SEM1 (26S proteasome complex subunit SEM1) in Saccharomyces cerevisiae

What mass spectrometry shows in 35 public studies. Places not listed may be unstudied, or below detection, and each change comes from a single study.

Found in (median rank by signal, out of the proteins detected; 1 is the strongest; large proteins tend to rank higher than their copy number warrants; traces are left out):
  colonies; #750 of 2500 (1 study)
  cultured cells; #1300 of 3300 (32 studies, middle half 650 to 1700)

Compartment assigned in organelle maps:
  proteasome; yeast cells

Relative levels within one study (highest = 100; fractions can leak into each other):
  fractions of cultured cells: cytosol 100, 1,000 g pellet 69, 3,000 g pellet 65, 6,000 g pellet 62, down to 78,000 g pellet 37

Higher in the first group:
  Saccharomyces cerevisiae cells; 42 °C for 60 min vs 25 °C, Hsf1-depleted Msn2/4-deleted cells: 1.9x (n=3)
  Saccharomyces cerevisiae cells; Hsf1 depletion with Msn2/Msn4 deletion vs wild type, at 37 °C for 60 min: 2.1x (n=2)

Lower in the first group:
  Saccharomyces cerevisiae P1 strain colonies grown 4 days on GMA medium; psr1 psr2 double deletion vs wild type: 2.5x (n=3)
  wild-type Saccharomyces cerevisiae cells grown in SCD medium; tunicamycin (4 h) vs untreated: 1.9x (n=4)
  wild-type Saccharomyces cerevisiae cells grown in SCD medium; rpn4 deletion vs wild type, both untreated: 1.7x (n=4)

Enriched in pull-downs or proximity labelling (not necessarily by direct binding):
  GFP-trap pull-downs from Saccharomyces cerevisiae W303 cells; Mcm4-GFP pull-down vs untagged control, both untreated: quantified only in Mcm4-GFP, untreated (n=4)